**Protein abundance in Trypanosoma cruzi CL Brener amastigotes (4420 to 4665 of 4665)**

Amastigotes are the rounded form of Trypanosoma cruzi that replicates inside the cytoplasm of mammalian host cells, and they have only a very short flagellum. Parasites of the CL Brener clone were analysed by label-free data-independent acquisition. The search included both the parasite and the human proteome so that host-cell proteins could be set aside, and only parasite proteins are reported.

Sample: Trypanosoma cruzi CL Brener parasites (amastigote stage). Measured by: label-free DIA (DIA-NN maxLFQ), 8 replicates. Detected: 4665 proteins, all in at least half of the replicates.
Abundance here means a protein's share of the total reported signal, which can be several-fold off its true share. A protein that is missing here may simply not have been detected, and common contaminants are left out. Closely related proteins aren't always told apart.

| rank | gene name | protein | amount (ppm) | detected in |
| --- | --- | --- | --- | --- |
| 4420 | Tc00.1047053507389.10 | Uncharacterized protein | 7.6 | 8/8 |
| 4421 | Tc00.1047053509767.40 | Pre-mRNA-splicing factor SYF1 | 7.6 | 5/8 |
| 4422 | Tc00.1047053506181.40 | Uncharacterized protein | 7.6 | 6/8 |
| 4423 | Tc00.1047053508205.30 | Protein kinase, putative | 7.6 | 4/8 |
| 4424 | Tc00.1047053507057.20 | Adenylate kinase | 7.6 | 6/8 |
| 4425 | Tc00.1047053507641.30 | Conserved oligomeric Golgi complex subunit 3 | 7.5 | 6/8 |
| 4426 | Tc00.1047053503531.20 | SET domain-containing protein | 7.5 | 7/8 |
| 4427 | Tc00.1047053509895.70 | C2 domain-containing protein | 7.5 | 6/8 |
| 4428 | Tc00.1047053510901.160 | SMP-LTD domain-containing protein | 7.5 | 6/8 |
| 4429 | Tc00.1047053510359.220 | Uncharacterized protein | 7.5 | 6/8 |
| 4430 | Tc00.1047053508307.184 | Inosine triphosphate pyrophosphatase 2 | 7.4 | 4/8 |
| 4431 | Tc00.1047053507601.130 | RING-type domain-containing protein | 7.4 | 5/8 |
| 4432 | Tc00.1047053503811.70 | Bardet-Biedl syndrome 7 protein | 7.4 | 5/8 |
| 4433 | Tc00.1047053504051.40 | Uncharacterized protein | 7.4 | 4/8 |
| 4434 | Tc00.1047053508837.100 | Nop domain-containing protein | 7.4 | 8/8 |
| 4435 | Tc00.1047053511165.30 | Uncharacterized protein | 7.4 | 4/8 |
| 4436 | Tc00.1047053510421.250 | Uncharacterized protein | 7.3 | 5/8 |
| 4437 | Tc00.1047053506195.150 | Uncharacterized protein | 7.3 | 5/8 |
| 4438 | Tc00.1047053511557.60 | Protein UXT | 7.3 | 8/8 |
| 4439 | Tc00.1047053509023.130 | DNA replication licensing factor MCM4 | 7.3 | 7/8 |
| 4440 | Tc00.1047053503479.49 | U6 snRNA-associated Sm-like protein LSm7p | 7.3 | 6/8 |
| 4441 | Tc00.1047053507009.130 | Integral membrane bound transporter domain-containing protein | 7.2 | 4/8 |
| 4442 | Tc00.1047053503945.20 | Histone chaperone ASF1B | 7.2 | 4/8 |
| 4443 | Tc00.1047053510659.230 | Uncharacterized protein | 7.2 | 4/8 |
| 4444 | Tc00.1047053507099.10 | AAA+ ATPase domain-containing protein | 7.2 | 5/8 |
| 4445 | Tc00.1047053503689.40 | Exportin-7/Ran-binding protein 17 TPR repeats domain-containing protein | 7.2 | 4/8 |
| 4446 | Tc00.1047053511277.260 | Transmembrane protein 135 N-terminal domain-containing protein | 7.2 | 8/8 |
| 4447 | Tc00.1047053506303.10 | Uncharacterized protein | 7.2 | 4/8 |
| 4448 | Tc00.1047053508879.150 | Dynein arm light chain | 7.2 | 4/8 |
| 4449 | Tc00.1047053507509.30 | RNA polymerase-like protein, putative | 7.2 | 4/8 |
| 4450 | Tc00.1047053507517.80 | Transmembrane protein | 7.1 | 4/8 |
| 4451 | Tc00.1047053506629.60 | Vesicle-fusing ATPase | 7.1 | 4/8 |
| 4452 | Tc00.1047053504005.50 | Suppressor of forked domain-containing protein | 7.1 | 5/8 |
| 4453 | Tc00.1047053509497.30 | Arginase, putative | 7.1 | 4/8 |
| 4454 | Tc00.1047053506883.20 | SAC3/GANP/THP3 conserved domain-containing protein | 7.1 | 5/8 |
| 4455 | Tc00.1047053507023.170 | Intraflagellar transport complex B protein 46 C terminal | 7 | 4/8 |
| 4456 | Tc00.1047053510759.110 | Uncharacterized protein | 7 | 4/8 |
| 4457 | Tc00.1047053503829.40 | BING4 C-terminal domain-containing protein | 7 | 4/8 |
| 4458 | Tc00.1047053503865.30 | LicD/FKTN/FKRP nucleotidyltransferase domain-containing protein | 7 | 4/8 |
| 4459 | Tc00.1047053508543.90 | Calcium-transporting ATPase | 7 | 4/8 |
| 4460 | Tc00.1047053506175.50 | Autophagy-related protein 18 | 6.9 | 5/8 |
| 4461 | Tc00.1047053503431.20 | Uncharacterized protein | 6.9 | 4/8 |
| 4462 | Tc00.1047053506465.20 | Uncharacterized protein | 6.9 | 4/8 |
| 4463 | Tc00.1047053506885.204 | C3H1-type domain-containing protein | 6.8 | 4/8 |
| 4464 | Tc00.1047053506107.20 | tRNA-dihydrouridine(16/17) synthase [NAD(P)(+)] | 6.8 | 6/8 |
| 4465 | Tc00.1047053510533.10 | Dynein heavy chain, cytosolic, putative | 6.8 | 7/8 |
| 4466 | Tc00.1047053511261.20 | Chaperone DnaJ protein, putative | 6.8 | 7/8 |
| 4467 | Tc00.1047053504131.110 | Uncharacterized protein | 6.8 | 6/8 |
| 4468 | Tc00.1047053511019.99 | Glutathione peroxidase | 6.8 | 5/8 |
| 4469 | Tc00.1047053509611.50 | NAD(P)-binding domain-containing protein | 6.8 | 4/8 |
| 4470 | Tc00.1047053511691.30 | Ubiquitin activating enzyme, putative | 6.7 | 5/8 |
| 4471 | Tc00.1047053511727.70 | Oxidoreductase | 6.7 | 6/8 |
| 4472 | Tc00.1047053511907.210 | Kinase binding protein CGI-121 | 6.7 | 5/8 |
| 4473 | Tc00.1047053507715.20 | TFIIS N-terminal domain-containing protein | 6.7 | 4/8 |
| 4474 | Tc00.1047053511507.90 | Uncharacterized protein | 6.7 | 6/8 |
| 4475 | Tc00.1047053508851.59 | ATP synthase, putative | 6.6 | 6/8 |
| 4476 | Tc00.1047053511867.60 | C3H1-type domain-containing protein | 6.6 | 4/8 |
| 4477 | Tc00.1047053473111.10 | Lathosterol oxidase, putative | 6.6 | 6/8 |
| 4478 | Tc00.1047053506885.430 | Glycine cleavage system H protein | 6.6 | 5/8 |
| 4479 | Tc00.1047053506399.70 | Thioredoxin-like fold domain-containing protein | 6.6 | 4/8 |
| 4480 | Tc00.1047053508815.60 | Uncharacterized protein | 6.6 | 4/8 |
| 4481 | Tc00.1047053503689.30 | Flagellar protofilament ribbon protein, putative | 6.6 | 4/8 |
| 4482 | Tc00.1047053510857.10 | Choline/carnitine acyltransferase domain-containing protein | 6.5 | 4/8 |
| 4483 | Tc00.1047053506743.100 | Uncharacterized protein | 6.5 | 6/8 |
| 4484 | Tc00.1047053506559.320 | Membrane magnesium transporter | 6.5 | 6/8 |
| 4485 | Tc00.1047053509911.90 | Peptidase, putative | 6.5 | 4/8 |
| 4486 | Tc00.1047053507081.139 | Ig-like domain-containing protein | 6.5 | 4/8 |
| 4487 | Tc00.1047053511143.12 | TRAF3-interacting protein 1 | 6.5 | 6/8 |
| 4488 | Tc00.1047053509951.30 | Uncharacterized protein | 6.5 | 5/8 |
| 4489 | Tc00.1047053505555.20 | Uncharacterized protein | 6.4 | 4/8 |
| 4490 | Tc00.1047053504089.30 | Uncharacterized protein | 6.4 | 4/8 |
| 4491 | Tc00.1047053509507.40 | Inosine/uridine-preferring nucleoside hydrolase domain-containing protein | 6.4 | 4/8 |
| 4492 | Tc00.1047053504427.270 | MYCBP-associated protein | 6.4 | 5/8 |
| 4493 | Tc00.1047053511907.320 | tRNA/rRNA methyltransferase SpoU type domain-containing protein | 6.4 | 7/8 |
| 4494 | Tc00.1047053506517.50 | Uncharacterized protein | 6.4 | 4/8 |
| 4495 | Tc00.1047053485889.10 | Uncharacterized protein | 6.4 | 5/8 |
| 4496 | Tc00.1047053508153.970 | non-specific serine/threonine protein kinase | 6.4 | 6/8 |
| 4497 | Tc00.1047053511283.184 | Uncharacterized protein | 6.4 | 4/8 |
| 4498 | Tc00.1047053504013.30 | Uncharacterized protein | 6.3 | 6/8 |
| 4499 | Tc00.1047053507093.140 | PCI domain-containing protein | 6.3 | 4/8 |
| 4500 | Tc00.1047053508181.120 | Uncharacterized protein | 6.3 | 5/8 |
| 4501 | Tc00.1047053509455.120 | Peptide chain release factor 1, putative | 6.3 | 8/8 |
| 4502 | Tc00.1047053511055.50 | [RNA-polymerase]-subunit kinase | 6.2 | 5/8 |
| 4503 | Tc00.1047053482369.10 | Protein phosphatase 2A regulatory subunit, putative | 6.2 | 4/8 |
| 4504 | Tc00.1047053509875.120 | Trans-sialidase, putative | 6.2 | 5/8 |
| 4505 | Tc00.1047053511391.170 | Uncharacterized protein | 6.1 | 5/8 |
| 4506 | Tc00.1047053511445.30 | Pep3/Vps18 beta-propeller domain-containing protein | 6.1 | 4/8 |
| 4507 | Tc00.1047053509017.60 | Uncharacterized protein | 6.1 | 4/8 |
| 4508 | Tc00.1047053511367.180 | Uncharacterized protein | 6.1 | 6/8 |
| 4509 | Tc00.1047053511249.20 | ADP/ATP translocase, putative | 6.1 | 6/8 |
| 4510 | Tc00.1047053506363.130 | tRNA (Uracil-5-)-methyltransferase | 6.1 | 4/8 |
| 4511 | Tc00.1047053504669.30 | Leishmanolysin-like peptidase | 6 | 6/8 |
| 4512 | Tc00.1047053508781.110 | 2-oxoisovalerate dehydrogenase subunit alpha | 6 | 4/8 |
| 4513 | Tc00.1047053508045.90 | Oxidoreductase, putative | 6 | 4/8 |
| 4514 | Tc00.1047053504217.4 | Uncharacterized protein | 6 | 6/8 |
| 4515 | Tc00.1047053510325.60 | Uncharacterized protein | 6 | 6/8 |
| 4516 | Tc00.1047053509819.10 | Uncharacterized protein | 5.9 | 6/8 |
| 4517 | Tc00.1047053503939.30 | Uncharacterized protein | 5.9 | 6/8 |
| 4518 | Tc00.1047053510187.280 | Haloacid dehalogenase-like hydrolase | 5.9 | 5/8 |
| 4519 | Tc00.1047053504741.70 | Acyl-CoA oxidase C-terminal domain-containing protein | 5.9 | 4/8 |
| 4520 | Tc00.1047053506559.250 | Uncharacterized protein | 5.9 | 4/8 |
| 4521 | Tc00.1047053508779.70 | Phytanoyl-CoA dioxygenase | 5.8 | 7/8 |
| 4522 | Tc00.1047053506363.10 | Uncharacterized protein | 5.8 | 5/8 |
| 4523 | Tc00.1047053511467.20 | Uncharacterized protein | 5.8 | 5/8 |
| 4524 | Tc00.1047053509683.70 | Outer arm dynein-like, putative | 5.8 | 5/8 |
| 4525 | Tc00.1047053508737.170 | Uncharacterized protein | 5.8 | 4/8 |
| 4526 | Tc00.1047053506681.40 | Sodium stibogluconate resistance protein | 5.8 | 4/8 |
| 4527 | Tc00.1047053511003.170 | D-aminoacyl-tRNA deacylase | 5.8 | 8/8 |
| 4528 | Tc00.1047053511501.50 | GTPase activating protein, putative | 5.8 | 6/8 |
| 4529 | Tc00.1047053507851.40 | Uncharacterized protein | 5.7 | 6/8 |
| 4530 | Tc00.1047053511727.310 | Leucine-rich repeat-containing protein ODA7 | 5.6 | 4/8 |
| 4531 | Tc00.1047053509779.4 | Phosphatidylinositol N-acetylglucosaminyltransferase subunit H conserved domain-containing protein | 5.6 | 5/8 |
| 4532 | Tc00.1047053509395.30 | Exportin-T | 5.6 | 5/8 |
| 4533 | Tc00.1047053510661.19 | Ubiquitin-activating enzyme E1, putative | 5.5 | 5/8 |
| 4534 | Tc00.1047053510733.40 | Uncharacterized protein | 5.5 | 6/8 |
| 4535 | Tc00.1047053511741.20 | Uncharacterized protein | 5.5 | 4/8 |
| 4536 | Tc00.1047053509297.10 | Polymerase nucleotidyl transferase domain-containing protein | 5.4 | 8/8 |
| 4537 | Tc00.1047053506401.300 | PH-like domain-containing protein | 5.4 | 4/8 |
| 4538 | Tc00.1047053511029.10 | phosphopyruvate hydratase | 5.4 | 5/8 |
| 4539 | Tc00.1047053507885.10 | RNA-binding protein, putative | 5.4 | 6/8 |
| 4540 | Tc00.1047053510749.4 | Ubiquitin-protein ligase, putative | 5.4 | 4/8 |
| 4541 | Tc00.1047053510901.110 | Arf-GAP domain-containing protein | 5.3 | 4/8 |
| 4542 | Tc00.1047053507641.220 | SET domain-containing protein | 5.3 | 4/8 |
| 4543 | Tc00.1047053503489.20 | Uncharacterized protein | 5.3 | 5/8 |
| 4544 | Tc00.1047053506175.100 | Nodulin-like domain-containing protein | 5.3 | 4/8 |
| 4545 | Tc00.1047053506991.10 | J domain-containing protein | 5.3 | 6/8 |
| 4546 | Tc00.1047053511107.30 | Uncharacterized protein | 5.3 | 4/8 |
| 4547 | Tc00.1047053510659.210 | Chaperone DnaJ protein, putative | 5.2 | 4/8 |
| 4548 | Tc00.1047053505183.160 | Uncharacterized protein | 5.2 | 5/8 |
| 4549 | Tc00.1047053503911.20 | RNA helicase | 5.2 | 6/8 |
| 4550 | Tc00.1047053506699.10 | Uncharacterized protein | 5.2 | 4/8 |
| 4551 | Tc00.1047053511733.40 | EF-hand domain-containing protein | 5.1 | 5/8 |
| 4552 | Tc00.1047053508303.30 | Uncharacterized protein | 5.1 | 4/8 |
| 4553 | Tc00.1047053504047.20 | Uncharacterized protein | 5 | 5/8 |
| 4554 | Tc00.1047053507717.20 | Uncharacterized protein | 5 | 4/8 |
| 4555 | Tc00.1047053510101.340 | Uncharacterized protein | 5 | 4/8 |
| 4556 | Tc00.1047053503651.20 | Uncharacterized protein | 5 | 4/8 |
| 4557 | Tc00.1047053508879.90 | Uncharacterized protein | 5 | 4/8 |
| 4558 | Tc00.1047053506999.30 | Uncharacterized protein | 4.9 | 4/8 |
| 4559 | Tc00.1047053511717.190 | Uncharacterized protein | 4.9 | 4/8 |
| 4560 | Tc00.1047053506945.340 | Uncharacterized protein | 4.9 | 4/8 |
| 4561 | Tc00.1047053511847.30 | Uncharacterized protein | 4.9 | 4/8 |
| 4562 | Tc00.1047053510101.450 | Uncharacterized protein | 4.9 | 5/8 |
| 4563 | Tc00.1047053509445.20 | SKI-interacting protein SKIP SNW domain-containing protein | 4.8 | 6/8 |
| 4564 | Tc00.1047053504867.80 | DNA primase large subunit | 4.8 | 4/8 |
| 4565 | Tc00.1047053508071.90 | Retrotransposon hot spot (RHS) protein, putative | 4.8 | 6/8 |
| 4566 | Tc00.1047053506407.60 | CS domain-containing protein | 4.8 | 4/8 |
| 4567 | Tc00.1047053504149.70 | Uncharacterized protein | 4.8 | 5/8 |
| 4568 | Tc00.1047053504045.30 | Uncharacterized protein | 4.7 | 4/8 |
| 4569 | Tc00.1047053510255.20 | PRA1 family protein | 4.7 | 4/8 |
| 4570 | Tc00.1047053506363.20 | Uncharacterized protein | 4.7 | 5/8 |
| 4571 | Tc00.1047053506883.80 | tRNA (guanine-N(7)-)-methyltransferase | 4.6 | 5/8 |
| 4572 | Tc00.1047053503879.10 | DNA polymerase delta subunit 2, putative | 4.6 | 5/8 |
| 4573 | Tc00.1047053509205.50 | Splicing factor Cactin C-terminal domain-containing protein | 4.6 | 4/8 |
| 4574 | Tc00.1047053506127.160 | Uncharacterized protein | 4.6 | 4/8 |
| 4575 | Tc00.1047053507993.120 | Calcium-dependent lipid binding protein, putative | 4.6 | 5/8 |
| 4576 | Tc00.1047053507529.10 | Zinc finger C2H2 LYAR-type domain-containing protein | 4.6 | 6/8 |
| 4577 | Tc00.1047053511277.310 | Uncharacterized protein | 4.6 | 4/8 |
| 4578 | Tc00.1047053510535.30 | Uncharacterized protein | 4.6 | 6/8 |
| 4579 | Tc00.1047053508111.40 | HECT domain-containing protein | 4.5 | 6/8 |
| 4580 | Tc00.1047053511423.80 | Transmembrane protein 231 | 4.5 | 5/8 |
| 4581 | Tc00.1047053505983.30 | Uncharacterized protein | 4.5 | 5/8 |
| 4582 | Tc00.1047053511671.100 | Uncharacterized protein | 4.4 | 5/8 |
| 4583 | Tc00.1047053503779.100 | COP9 signalosome complex subunit 4 | 4.4 | 5/8 |
| 4584 | Tc00.1047053509379.20 | Bacterial surface antigen (D15) domain-containing protein | 4.4 | 4/8 |
| 4585 | Tc00.1047053510155.10 | Ig-like domain-containing protein | 4.4 | 4/8 |
| 4586 | Tc00.1047053510941.6 | DDRGK domain-containing protein 1 | 4.4 | 5/8 |
| 4587 | Tc00.1047053507143.50 | DRBM domain-containing protein | 4.3 | 4/8 |
| 4588 | Tc00.1047053506445.80 | RNA editing complex protein MP61 | 4.2 | 4/8 |
| 4589 | Tc00.1047053510599.40 | Uncharacterized protein | 4.2 | 6/8 |
| 4590 | Tc00.1047053509179.180 | Zinc-finger protein ZPR1, putative | 4.2 | 4/8 |
| 4591 | Tc00.1047053506725.50 | Uncharacterized protein | 4.1 | 4/8 |
| 4592 | Tc00.1047053510577.10 | Uncharacterized protein | 4.1 | 5/8 |
| 4593 | Tc00.1047053508153.1010 | Uncharacterized protein | 4.1 | 5/8 |
| 4594 | Tc00.1047053506211.120 | TOG domain-containing protein | 4.1 | 6/8 |
| 4595 | Tc00.1047053507519.70 | Uncharacterized protein | 4 | 4/8 |
| 4596 | Tc00.1047053506891.20 | Wd40 repeat domain-containing protein | 4 | 5/8 |
| 4597 | Tc00.1047053510099.50 | R3H-associated N-terminal domain-containing protein | 4 | 4/8 |
| 4598 | Tc00.1047053509197.20 | Cation transporter, putative | 4 | 4/8 |
| 4599 | Tc00.1047053507623.60 | Chromatin assembly factor 1 subunit A dimerization domain-containing protein | 3.9 | 4/8 |
| 4600 | Tc00.1047053508953.40 | Uncharacterized protein | 3.9 | 4/8 |
| 4601 | Tc00.1047053506443.50 | Uncharacterized protein | 3.9 | 5/8 |
| 4602 | Tc00.1047053503833.60 | t-SNARE coiled-coil homology domain-containing protein | 3.9 | 4/8 |
| 4603 | Tc00.1047053506743.160 | non-specific serine/threonine protein kinase | 3.9 | 4/8 |
| 4604 | Tc00.1047053506885.60 | Uncharacterized protein | 3.8 | 4/8 |
| 4605 | Tc00.1047053510735.9 | Uncharacterized protein | 3.8 | 6/8 |
| 4606 | Tc00.1047053506855.150 | Uncharacterized protein | 3.8 | 5/8 |
| 4607 | Tc00.1047053509145.10 | RING-type domain-containing protein | 3.8 | 4/8 |
| 4608 | Tc00.1047053503995.30 | Uncharacterized protein | 3.7 | 5/8 |
| 4609 | Tc00.1047053506559.517 | Nucleoporin SEH1 | 3.7 | 4/8 |
| 4610 | Tc00.1047053508881.140 | Uncharacterized protein | 3.7 | 4/8 |
| 4611 | Tc00.1047053509065.110 | UDP-N-acetylglucosamine--peptide N-acetylglucosaminyltransferase SPINDLY | 3.7 | 5/8 |
| 4612 | Tc00.1047053508799.140 | Transcription modulator/accessory protein, putative | 3.6 | 6/8 |
| 4613 | Tc00.1047053511231.30 | Uncharacterized protein | 3.6 | 4/8 |
| 4614 | Tc00.1047053511367.230 | Adrenodoxin reductase, putative | 3.6 | 4/8 |
| 4615 | Tc00.1047053504151.60 | Actin interacting protein-like protein, putative | 3.5 | 7/8 |
| 4616 | Tc00.1047053509173.9 | Abnormal spindle-like microcephaly-associated protein ASH domain-containing protein | 3.5 | 5/8 |
| 4617 | Tc00.1047053504797.90 | Uncharacterized protein | 3.5 | 4/8 |
| 4618 | Tc00.1047053509105.110 | RING-type domain-containing protein | 3.5 | 8/8 |
| 4619 | Tc00.1047053507709.100 | Protein phosphatase 2A regulatory subunit, putative | 3.5 | 5/8 |
| 4620 | Tc00.1047053506489.40 | Cilia- and flagella-associated protein 300 | 3.5 | 4/8 |
| 4621 | Tc00.1047053506853.30 | Methyltransferase, putative | 3.5 | 5/8 |
| 4622 | Tc00.1047053511393.70 | Uncharacterized protein | 3.4 | 4/8 |
| 4623 | Tc00.1047053507093.270 | Guanine nucleotide releasing protein, putative | 3.4 | 5/8 |
| 4624 | Tc00.1047053506679.210 | RNA editing complex protein MP61, putative | 3.4 | 4/8 |
| 4625 | Tc00.1047053506401.230 | Uncharacterized protein | 3.4 | 4/8 |
| 4626 | Tc00.1047053508909.339 | Uncharacterized protein | 3.4 | 7/8 |
| 4627 | Tc00.1047053509767.130 | LicD/FKTN/FKRP nucleotidyltransferase domain-containing protein | 3.3 | 4/8 |
| 4628 | Tc00.1047053506435.460 | Uncharacterized protein | 3.3 | 4/8 |
| 4629 | Tc00.1047053509885.20 | Uncharacterized protein | 3.3 | 4/8 |
| 4630 | Tc00.1047053511717.200 | TRAF3-interacting protein 1 N-terminal domain-containing protein | 3.2 | 4/8 |
| 4631 | Tc00.1047053503697.30 | Hook complex protein, conserved | 3.1 | 5/8 |
| 4632 | Tc00.1047053507099.110 | Uncharacterized protein | 3.1 | 5/8 |
| 4633 | Tc00.1047053509999.20 | Uncharacterized protein | 3 | 4/8 |
| 4634 | Tc00.1047053510601.30 | Xrn1 N-terminal domain-containing protein | 3 | 5/8 |
| 4635 | Tc00.1047053511813.20 | Ubiquitin-conjugating enzyme E2, putative | 3 | 4/8 |
| 4636 | Tc00.1047053506957.80 | Uncharacterized protein | 2.9 | 4/8 |
| 4637 | Tc00.1047053511753.50 | Uncharacterized protein | 2.9 | 4/8 |
| 4638 | Tc00.1047053503905.40 | Probable cytosolic iron-sulfur protein assembly protein CIAO1 homolog | 2.9 | 4/8 |
| 4639 | Tc00.1047053507993.10 | ATP12 chaperone protein | 2.9 | 4/8 |
| 4640 | Tc00.1047053510257.70 | Uncharacterized protein | 2.7 | 4/8 |
| 4641 | Tc00.1047053506195.200 | NUP-1 protein | 2.6 | 4/8 |
| 4642 | Tc00.1047053507093.339 | Uncharacterized protein | 2.6 | 4/8 |
| 4643 | Tc00.1047053509627.20 | Uncharacterized protein | 2.6 | 4/8 |
| 4644 | Tc00.1047053509337.15 | Uncharacterized protein | 2.5 | 4/8 |
| 4645 | Tc00.1047053510409.60 | Uncharacterized protein | 2.4 | 4/8 |
| 4646 | Tc00.1047053508355.70 | Diacylglycerol acyltransferase, putative | 2.4 | 4/8 |
| 4647 | Tc00.1047053506163.50 | Saccharopine dehydrogenase NADP binding domain-containing protein | 2.4 | 4/8 |
| 4648 | Tc00.1047053511339.20 | C-5 sterol desaturase, putative | 2.4 | 4/8 |
| 4649 | Tc00.1047053511109.20 | Signal recognition particle receptor subunit beta | 2.4 | 4/8 |
| 4650 | Tc00.1047053509997.40 | EF-hand domain-containing protein | 2.3 | 4/8 |
| 4651 | Tc00.1047053503823.70 | Uncharacterized protein | 2.3 | 4/8 |
| 4652 | Tc00.1047053511211.180 | Uncharacterized protein | 2.3 | 4/8 |
| 4653 | Tc00.1047053509913.10 | 3-methylcrotonyl-CoA carboxylase, putative | 2.3 | 4/8 |
| 4654 | Tc00.1047053508409.80 | RanBP2-type domain-containing protein | 2.2 | 4/8 |
| 4655 | Tc00.1047053510857.30 | Uncharacterized protein | 2.2 | 4/8 |
| 4656 | Tc00.1047053507041.20 | Uncharacterized protein | 2.1 | 4/8 |
| 4657 | Tc00.1047053506367.160 | Uncharacterized protein | 2.1 | 4/8 |
| 4658 | Tc00.1047053509901.110 | Spermidine synthase | 2 | 4/8 |
| 4659 | Tc00.1047053506227.160 | Histone acetyltransferase | 1.8 | 5/8 |
| 4660 | Tc00.1047053504005.20 | N-acetylglucosaminylphosphatidylinositol deacetylase | 1.7 | 4/8 |
| 4661 | Tc00.1047053507165.40 | Uncharacterized protein | 1.7 | 4/8 |
| 4662 | Tc00.1047053511273.50 | J domain-containing protein | 1.6 | 4/8 |
| 4663 | Tc00.1047053511557.20 | Cilia- and flagella-associated protein 299 | 1.4 | 4/8 |
| 4664 | Tc00.1047053504157.90 | NEDD8-activating enzyme E1 regulatory subunit | 1.3 | 4/8 |
| 4665 | Tc00.1047053508027.100 | Uncharacterized protein | 0.39 | 4/8 |